**Human plasma metabolites and phospholipids before and 72 h after high-dose total body irradiation**

Patients preparing for hematopoietic stem cell transplantation received total body irradiation of 12 Gy, given as six 2 Gy fractions twice a day over three days with the lungs shielded. Plasma was sampled three days before the first fraction and about 72 h after the last. Metabolites and lipids were measured by targeted positive-mode HILIC LC-MS, and each patient serves as their own baseline.

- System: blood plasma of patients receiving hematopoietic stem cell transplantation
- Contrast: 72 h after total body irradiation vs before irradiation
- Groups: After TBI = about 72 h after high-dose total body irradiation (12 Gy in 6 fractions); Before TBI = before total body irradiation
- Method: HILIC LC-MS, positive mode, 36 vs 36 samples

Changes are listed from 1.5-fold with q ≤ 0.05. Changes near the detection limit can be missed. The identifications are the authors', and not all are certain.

Of 69 compounds tested, 6 were higher and 3 lower in “After TBI” than in “Before TBI”.

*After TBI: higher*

| molecule | factor | replicates agreeing |
| --- | --- | --- |
| CAR 4:0 | 2.3x | 28/36 |
| PE 38:4 | 2.3x | 29/35 |
| LPE 22:6 | 1.7x | 28/36 |
| LPE 16:0 | 1.7x | 30/36 |
| LPE 18:0 | 1.6x | 29/36 |
| PE 40:6 | 1.6x | 27/36 |

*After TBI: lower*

| compound | factor | replicates agreeing |
| --- | --- | --- |
| PC 38:6 | 1.8x | 33/36 |
| PC 37:5 | 1.7x | 35/36 |
| PC 40:6 | 1.5x | 32/36 |

Phosphatidylethanolamines (PE 38:4, PE 40:6) and several lysophosphatidylethanolamines are higher after irradiation, as is butyrylcarnitine (CAR 4:0). Phosphatidylcholines with highly unsaturated chains (PC 38:6, PC 37:5, PC 40:6) are lower. Transplant conditioning often combines irradiation with chemotherapy, other medication and changes in diet, so not every difference need come from the radiation itself.